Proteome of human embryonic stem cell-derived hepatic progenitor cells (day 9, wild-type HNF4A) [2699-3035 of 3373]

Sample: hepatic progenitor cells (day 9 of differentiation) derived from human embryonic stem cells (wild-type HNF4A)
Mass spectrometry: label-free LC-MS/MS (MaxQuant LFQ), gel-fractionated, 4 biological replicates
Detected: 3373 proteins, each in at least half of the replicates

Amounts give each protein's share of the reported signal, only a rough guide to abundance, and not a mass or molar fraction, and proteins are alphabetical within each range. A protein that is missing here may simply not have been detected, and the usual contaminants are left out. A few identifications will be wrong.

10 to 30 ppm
AACS; ABCC10; ABHD6; ACAD8; ACSF3; AGFG1; AGPAT3; AKR1C2; ALDH1L1; ALG9; ANAPC1; AP2M1; APAF1; ARHGAP18; ARHGAP35; ARID2; ARLN; ARSB; ARSL.
ASL; ATL2; ATL3; BABAM1; BCL9L; BORCS5; BPHL; C12orf57; CASTOR1; CCDC25; CCDC43; CCND2; CD47; CDC34; CHMP1A; CHMP6; CLN5; CLYBL; CNP.
COG1; COG4; CORO1B; CRACD; CRYZL1; CUL2; CXADR; CYBA; CYP2S1; DCTN4; DHRS4; DICER1; DNAJA2; DNAJC5; DOCK1; DSG2; DTD1; EMD; EPS15.
EXOC2; EXOC3; EXOSC8; FBXO38; FBXO6; FDXR; FHIT; FN3KRP; FNBP4; FOCAD; FREM2; FUNDC2; G3BP2; GALNS; GGA1; GGPS1; GGT1/GGT3P/GGT2P; GJA1; GLTP.
GMPPA; GNG10/DNAJC25; GNG5; GPC3; GPHN; GPR89A/GPR89B; HEATR5B; HINT3; HTRA2; ILVBL; IMPA2; KCTD12; KDSR; LCLAT1; LGALS3BP; LIFR; LIMA1; LSR; LXN.
MCM5; MED18; MGMT; MIF; MOCS2; MPC1; MPV17L2; MRPL16; MRPL23; MT-ND4; MTX2; MUSTN1; MYH10; MYL3; NAA20; NCEH1; NDUFA11; NEDD4L; NT5DC1.
NUBP2; NUP88; OARD1; OTUD4; PAPOLA; PEX19; PGPEP1; PIK3C2A; PLA2G12B; POP1; PPP1R12A; PPP2R5A; PPP6R1; PPP6R2; PPP6R3; PQBP1; PREB; PTP4A2; Uncharacterized protein FLJ45252 (Q6ZSR9).
RABGAP1L; RAPGEF1; RAVER1; RBM33; RBPMS2; RFC4; RHOB; RNF185; RNF20; RNF5; RNF7; RNMT; SAP130; SCLY; SERINC1; SETD3; SEZ6L2; SH3PXD2B; SLC12A4.
SLC35E1; SLC41A3; SLC7A6; SMAP1; SMARCB1; SMCHD1; STAT3; STAU1; STX5; STXBP3; TBC1D15; TBC1D23; TBCC; THOC1; THRAP3; THUMPD3; TIMM17B; TMEM106B; TP53RK.
TPRG1L; TRA2B; TRAPPC11; TRIM25; TRIP12; TSC22D1; UBE2D2; UFSP2; UGT3A2; UNG; USP19; VPS13D; VPS26B; WBP11; YIF1A; YIPF4; ZDHHC20; ZFPL1; ZFYVE16.
ZZEF1.

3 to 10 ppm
AAMP; AARS2; AARSD1; ADISSP; AKAP9; AKT1S1; ALG6; ALKBH4; ALPL; AMDHD2; ARL5B; ASMTL; ATP2C1; ATP6AP2; ATXN2; BLOC1S5; BYSL; CAMLG; CCDC134; CCDC22; CCNK; CDAN1.
CDC42BPB; CERS6; CFDP1; CORO1C; CPTP; DENND10/DENND10P1; DHX30; DHX57; DMAC2L; DPCD; DPM1; EFHD2; EHMT1; ELAC2; F5H0B0; FAM210A; FMNL2; GATD1; GPAT4; GSK3B; HECTD4; HEMK2.
HIKESHI; HSPB8; IBA57; IMMT; IPO8; KIF1B; LARP7; LBR; LGALS1; LGALS2; LNPK; LYRM4; MACROD1; MCM3; MED15; MED16; MPG; MRPL2; MRPL57; MSRB2; MT-ND5; NBEA.
NDRG3; NDUFAB1; NDUFS6; NELFB; NGLY1; NHP2; NME6; NOP56; NQO1; NT5C3B; NUDT2; ODR4; OPLAH; ORAI1; OTC; PAPSS2; PCID2; PDCL3; PDZD11; PITX2/PITX1; PLCG2; PLOD2.
POLR2L; PPP4R2; PPT2; PREPL; PSME3IP1; PTDSS2; PTS; PVR; RAB13; RAB32; RABEP2; RALGAPA2; RFC3; RNF213; SARDH; SARS2; SCO2; SDHD; SF3A2; SGPL1; SIRT5; SLC19A3.
SLC25A21; SLC2A8; SLC31A1; SLC4A1AP; SLC5A6; SMARCAD1; SMARCE1; SMC4; SORL1; SPINT2; SRSF9; STK24; STX8; TAMM41; TBC1D24; TDRP; THBS1; THOC7; TMBIM1; TMCO1; TMEM104; TMEM230.
TOX4; TP53I11; TPRKB; TRUB1; TXLNG; UBR2; UPP1; USP28; VCPIP1; VEZT; VHL; YES1; YPEL5; ZBTB8OS.